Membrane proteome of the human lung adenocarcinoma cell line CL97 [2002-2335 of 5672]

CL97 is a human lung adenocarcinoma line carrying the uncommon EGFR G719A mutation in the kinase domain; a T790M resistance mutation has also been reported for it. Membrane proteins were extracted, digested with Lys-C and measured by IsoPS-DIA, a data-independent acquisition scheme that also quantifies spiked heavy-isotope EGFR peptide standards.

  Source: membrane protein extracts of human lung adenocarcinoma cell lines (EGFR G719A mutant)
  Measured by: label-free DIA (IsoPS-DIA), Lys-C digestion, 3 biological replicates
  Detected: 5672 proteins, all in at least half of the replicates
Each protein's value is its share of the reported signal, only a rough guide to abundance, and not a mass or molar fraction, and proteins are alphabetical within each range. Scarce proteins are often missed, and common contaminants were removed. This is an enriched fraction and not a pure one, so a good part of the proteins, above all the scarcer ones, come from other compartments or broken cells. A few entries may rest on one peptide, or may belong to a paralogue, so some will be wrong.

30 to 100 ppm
  ABCB1	known location: cell membrane and apical cell membrane
  ABCD3	known location: peroxisome
  ACAA2	known location: mitochondrion
  ACOX3	known location: peroxisome
  ACTR1A	known location: cytoplasm and cytoskeleton
  ACVR1	known location: membrane
  ADCY3	known location: cell membrane and cytoplasm
  ADISSP	known location: secreted
  ADSL
  AGRN	known location: secreted and extracellular space
  AIFM2	known location: lipid droplet and cell membrane
  AIMP2	known location: cytoplasm and cytosol
  AKAP1	known location: mitochondrion
  ALDH1B1	known location: mitochondrion
  ALPG	known location: cell membrane
  AMIGO2	known location: cell membrane and nucleus
  ANKFY1	known location: cytoplasm and endosome membrane
  ANKH	known location: cell membrane
  ANKIB1
  AP2S1	known location: cell membrane and membrane
  AP3M1	known location: Golgi and cytoplasmic vesicle membrane
  AP3M2	known location: Golgi and cytoplasmic vesicle membrane
  AQR	known location: nucleus and nucleoplasm
  ARF5	known location: Golgi and cytoplasm
  ARFRP1	known location: Golgi
  ARL5B
  ARL6IP4	known location: nucleus and nucleolus
  ARMC10	known location: endoplasmic reticulum and mitochondrion
  ARMCX1	known location: mitochondrion
  ARPC5	known location: cytoplasm and cytoskeleton
  ARRB1	known location: cytoplasm and nucleus
  ARSD	known location: lysosome
  ATG16L1	known location: cytoplasm and preautophagosomal structure membrane
  ATL2	known location: endoplasmic reticulum
  ATP12A	known location: apical cell membrane
  ATP6V1A	known location: cytoplasm and cytosol
  ATP8B1	known location: cell membrane and apical cell membrane
  AUP1	known location: endoplasmic reticulum and lipid droplet
  BACE2	known location: cell membrane and Golgi
  BLTP2	known location: cell membrane and endoplasmic reticulum
  BNIP2	known location: cytoplasm and perinuclear region
  CAB39	known location: cytoplasm
  CARS1	known location: cytoplasm
  CAST
  CCAR1	known location: cytoplasm and perinuclear region
  CCDC134	known location: endoplasmic reticulum and secreted
  CCDC90B	known location: mitochondrion
  CDC73	known location: nucleus
  CEBPZ	known location: nucleus
  CHD3	known location: nucleus and pml body
  CHIC1	known location: cell membrane and cytoplasmic vesicle
  CHSY1	known location: Golgi and secreted
  CIT	known location: cytoplasm
  CLDN1	known location: cell junction and tight junction
  CLDND1	known location: cell junction and tight junction
  CLINT1	known location: cytoplasm and perinuclear region
  CLN6	known location: endoplasmic reticulum
  CLPX	known location: mitochondrion
  CLSTN1	known location: postsynaptic cell membrane and endoplasmic reticulum
  CLTB	known location: cytoplasmic vesicle membrane and membrane
  CMAS	known location: nucleus
  CORO2A
  CPT2	known location: mitochondrion
  CRACR2A	known location: cytoplasm and cytoskeleton
  CRAT	known location: endoplasmic reticulum and peroxisome
  CRB3	known location: apical cell membrane and cell junction
  CRTAP	known location: secreted and extracellular space
  CSDE1	known location: cytoplasm and stress granule
  CUL1
  DCAF7	known location: cytoplasm and nucleus
  DCAKD
  DDR1	known location: cell membrane and secreted
  DHODH	known location: mitochondrion
  DHRSX	known location: lipid droplet and secreted
  DHX30	known location: cytoplasm and mitochondrion
  DMAC2L	known location: mitochondrion
  DNAJB6	known location: cytoplasm and perinuclear region
  DNM3	known location: cytoplasm and cytoskeleton
  DOCK10	known location: nucleus and cytoplasm
  DOCK7	known location: cell projection and axon
  DOP1B	known location: early endosome membrane and Golgi
  DPY19L4	known location: membrane
  DSTN
  DYNC1I2	known location: cytoplasm and cytoskeleton
  DYNC1LI2	known location: cytoplasm and cytoskeleton
  ECHS1	known location: mitochondrion
  EEA1	known location: cytoplasm and early endosome membrane
  EIF3G	known location: cytoplasm and nucleus
  ELOVL6	known location: endoplasmic reticulum
  ENAH	known location: cytoplasm and cytoskeleton
  EXOC6	known location: cytoplasm and perinuclear region
  FAAH	known location: endomembrane system and cytoplasm
  FARP1	known location: cell membrane and synapse
  FERMT2	known location: cytoplasm and cell cortex
  FLRT3	known location: cell membrane and presynaptic cell membrane
  FLVCR1	known location: cell membrane and mitochondrion
  FMNL3	known location: cytoplasm and cell membrane
  FXR1	known location: cytoplasm and cytoplasmic ribonucleoprotein granule
  GABARAPL2	known location: cytoplasmic vesicle and autophagosome
  GALNT11	known location: Golgi
  GCNT1	known location: Golgi
  GCNT4	known location: Golgi
  GLB1	known location: lysosome and cytoplasm
  GLB1L2	known location: secreted
  GLOD4	known location: mitochondrion
  GLT8D1	known location: membrane
  GLYR1	known location: nucleus and chromosome
  GMPPA	known location: cytoplasm
  GPAT4	known location: endoplasmic reticulum
  GPC6	known location: cell membrane and secreted
  GPR108	known location: Golgi
  GPX4	known location: mitochondrion and cytoplasm
  GRK6	known location: membrane
  GULP1	known location: cytoplasm
  H3-4	known location: nucleus and chromosome
  HABP4	known location: nucleus and cytoplasm
  HCFC1	known location: cytoplasm and nucleus
  HDDC2
  HDGFL2	known location: nucleus and cytoplasm
  HDLBP	known location: cytoplasm and nucleus
  HEG1	known location: cell membrane and cell junction
  HIP1	known location: cytoplasm and nucleus
  HNRNPAB	known location: nucleus and cytoplasm
  HRAS	known location: cell membrane and Golgi
  HSD17B4	known location: peroxisome
  HSD17B7	known location: endoplasmic reticulum
  HSP90AA2P	known location: cytoplasm
  HSPA14	known location: cytoplasm and cytosol
  HSPA4	known location: cytoplasm
  IGF1R	known location: cell membrane
  IL7R	known location: cell membrane and secreted
  IMPDH2	known location: cytoplasm and nucleus
  ITFG1	known location: secreted and membrane
  ITPR1	known location: endoplasmic reticulum and cytoplasmic vesicle
  KANK2	known location: cytoplasm and mitochondrion
  KATNAL2	known location: cytoplasm and cytoskeleton
  KDSR	known location: endoplasmic reticulum
  KIF2A	known location: cytoplasm and cytoskeleton
  KIF4A	known location: nucleus and cytoplasm
  KLRG2	known location: membrane
  KRI1
  L1RE1	known location: nucleus and nucleolus
  LARP7	known location: nucleus and nucleoplasm
  LIMS1/LIMS2	known location: cell junction and focal adhesion
  LIN7C	known location: cell membrane and basolateral cell membrane
  LIPA	known location: lysosome
  LPAR1	known location: cell surface and cell membrane
  LRRC8D	known location: cell membrane and endoplasmic reticulum
  LY6K	known location: secreted and cytoplasm
  M6PR	known location: lysosome
  MAP2K1	known location: cytoplasm and cytoskeleton
  MBNL1	known location: nucleus and cytoplasm
  MBTPS1	known location: endoplasmic reticulum and Golgi
  MCAT	known location: mitochondrion
  MFSD6	known location: membrane
  MGA	known location: nucleus
  MGAT5	known location: Golgi and secreted
  MGRN1	known location: early endosome and cytoplasm
  MMP15	known location: membrane
  MOXD1	known location: endoplasmic reticulum
  MRPL3	known location: mitochondrion
  MRPL50	known location: mitochondrion
  MRPL53	known location: mitochondrion
  MRPS15	known location: mitochondrion
  MSH6	known location: nucleus and chromosome
  MT-ATP6	known location: mitochondrion
  MT-ND4	known location: mitochondrion
  MT-ND5	known location: mitochondrion
  MTUS1	known location: mitochondrion and Golgi
  NCS1	known location: Golgi and postsynaptic density
  NDUFA8	known location: mitochondrion
  NDUFB8	known location: mitochondrion
  NEDD4	known location: cytoplasm and nucleus
  NEXN	known location: cytoplasm and cytoskeleton
  NF2	known location: cell projection and filopodium membrane
  NIFK	known location: nucleus and nucleolus
  NLN	known location: mitochondrion and cytoplasm
  NMT1	known location: cytoplasm and cytosol
  NONO	known location: nucleus and nucleolus
  NOP16	known location: nucleus and nucleolus
  NRP2	known location: membrane and secreted
  NUDC	known location: cytoplasm and cytoskeleton
  NUP160	known location: nucleus and nuclear pore complex
  NUP205	known location: nucleus and nuclear pore complex
  OCC1
  OGFRL1
  OGT	known location: nucleus and cytoplasm
  OLA1	known location: cytoplasm and nucleus
  ORMDL2	known location: endoplasmic reticulum
  OSBPL3	known location: endoplasmic reticulum and cytoplasm
  PACS1	known location: Golgi
  PAK2	known location: cytoplasm and nucleus
  PARL	known location: mitochondrion and nucleus
  PARP14	known location: nucleus and cytoplasm
  PARP16	known location: endoplasmic reticulum
  PARP4	known location: cytoplasm and nucleus
  PBDC1
  PDIA5	known location: endoplasmic reticulum
  PDXDC1
  PEX1	known location: cytoplasm and cytosol
  PHKB	known location: cell membrane
  PICALM	known location: cell membrane and membrane
  PIGB	known location: endoplasmic reticulum
  PIP4K2C	known location: endoplasmic reticulum and cytoplasm
  PKD2	known location: cell projection and cilium membrane
  PLCD3	known location: membrane and cytoplasm
  PLEKHG3	known location: cytoplasm and cytoskeleton
  PLRG1	known location: nucleus
  PLS1	known location: cytoplasm and cell projection
  PLSCR1	known location: cell membrane and nucleus
  PLXNA2	known location: cell membrane
  POLR1F	known location: nucleus and nucleolus
  POMT1	known location: endoplasmic reticulum
  PORCN	known location: endoplasmic reticulum
  PPAN	known location: nucleus and nucleolus
  PRAF2	known location: endosome membrane
  PRORP	known location: mitochondrion
  PRPF38A	known location: nucleus
  PRSS23	known location: secreted
  PSAT1
  PSMB3	known location: cytoplasm and nucleus
  PSMB5	known location: cytoplasm and nucleus
  PSMC4	known location: cytoplasm and nucleus
  PSMD13
  PSMD7
  PSME3	known location: nucleus and cytoplasm
  PTGS2	known location: microsome membrane and endoplasmic reticulum
  PURA	known location: nucleus
  QKI	known location: nucleus and cytoplasm
  RAB20	known location: Golgi and cytoplasmic vesicle
  RACGAP1	known location: nucleus and cytoplasm
  RAI14	known location: cytoplasm and cytoskeleton
  RANBP2	known location: nucleus and nuclear pore complex
  RANBP6	known location: cytoplasm and nucleus
  RARS2	known location: mitochondrion
  RBBP7	known location: nucleus
  RBM27	known location: cytoplasm and nucleus
  RBM39	known location: nucleus
  RCC1L	known location: mitochondrion
  RFC3	known location: nucleus
  RINT1	known location: cytoplasm and endoplasmic reticulum
  RRAGC	known location: cytoplasm and nucleus
  RRM1	known location: cytoplasm
  RRP1B	known location: nucleus and nucleolus
  RTRAF	known location: nucleus and cytoplasm
  RUVBL2	known location: nucleus and nucleoplasm
  SEMA3A	known location: secreted
  SERINC1	known location: endoplasmic reticulum
  SF3B6	known location: nucleus
  SGMS2	known location: cell membrane and Golgi
  SH3BP4	known location: membrane and clathrin-coated pit
  SLAMF7	known location: membrane
  SLC15A4	known location: lysosome and endosome membrane
  SLC1A4	known location: membrane and melanosome
  SLC20A2	known location: cell membrane and apical cell membrane
  SLC25A16	known location: mitochondrion
  SLC25A40	known location: mitochondrion
  SLC26A11	known location: cell membrane and lysosome
  SLC35A1	known location: Golgi
  SLC35B1	known location: endoplasmic reticulum
  SLC35D1	known location: endoplasmic reticulum
  SLC37A3	known location: endoplasmic reticulum and lysosome
  SLC38A3	known location: cell membrane and basolateral cell membrane
  SLC6A3	known location: cell membrane and cell projection
  SLC6A8	known location: cell membrane and apical cell membrane
  SLC7A1	known location: cell membrane
  SLC9A6	known location: endosome membrane and recycling endosome membrane
  SMARCD2	known location: nucleus
  SMC3	known location: nucleus and chromosome
  SNRPF	known location: cytoplasm and cytosol
  SNX27	known location: early endosome membrane and cytoplasm
  SNX8	known location: early endosome membrane
  SOD1	known location: cytoplasm and nucleus
  SON	known location: nucleus
  SPARC	known location: secreted and extracellular space
  SPG7	known location: mitochondrion
  SPTLC3	known location: endoplasmic reticulum
  SRP14	known location: cytoplasm
  SRP68	known location: cytoplasm and nucleus
  SRPK2	known location: cytoplasm and nucleus
  SRSF7	known location: nucleus and cytoplasm
  ST3GAL1	known location: Golgi and secreted
  STEAP4	known location: cell membrane and Golgi
  SUSD5	known location: membrane
  SYT13	known location: membrane
  SYTL4	known location: membrane and cell membrane
  SYVN1	known location: endoplasmic reticulum
  TBC1D20	known location: membrane
  TBC1D9B	known location: membrane
  TCERG1	known location: nucleus
  TCIRG1	known location: membrane
  TGFBR1	known location: cell membrane and cell junction
  TLR3	known location: endoplasmic reticulum and endosome membrane
  TMEM120B	known location: nucleus
  TMEM126B	known location: mitochondrion
  TMEM131	known location: membrane
  TMEM141	known location: membrane
  TMEM179B	known location: membrane
  TMEM222	known location: membrane and cell projection
  TMEM223	known location: mitochondrion
  TMEM263	known location: membrane
  TMEM33	known location: endoplasmic reticulum and melanosome
  TMEM63C	known location: endoplasmic reticulum and cell membrane
  TMEM70	known location: mitochondrion
  TNPO2	known location: cytoplasm and nucleus
  TOMM40L	known location: mitochondrion
  TOR1B	known location: endoplasmic reticulum and nucleus
  TOR3A	known location: cytoplasm and endoplasmic reticulum
  TRIM59	known location: endoplasmic reticulum
  TRIP13
  TRMT10C	known location: mitochondrion
  TRPA1	known location: cell membrane
  TTC7A	known location: cytoplasm and cell membrane
  TUSC3	known location: endoplasmic reticulum
  TXNDC11	known location: endoplasmic reticulum
  UBA2	known location: cytoplasm and nucleus
  UBE2E1/UBE2E3/UBE2E2	known location: nucleus
  UBE4A	known location: cytoplasm
  UBTD2	known location: cytoplasm
  UFM1	known location: nucleus and cytoplasm
  UNC45A	known location: cytoplasm and perinuclear region
  USP10	known location: cytoplasm and nucleus
  USP14	known location: cytoplasm and cell membrane
  VASN	known location: membrane and secreted
  VCAN	known location: secreted and extracellular space
  VMA12	known location: cytoplasmic vesicle and copi-coated vesicle membrane
  VPS29	known location: cytoplasm and membrane
  VRK1	known location: nucleus and cytoplasm
  VSNL1
  VTI1B	known location: early endosome membrane and late endosome membrane
  WIPI2	known location: preautophagosomal structure membrane
  YARS2	known location: mitochondrion
  YBX1	known location: cytoplasm and nucleus
  ZDHHC6	known location: endoplasmic reticulum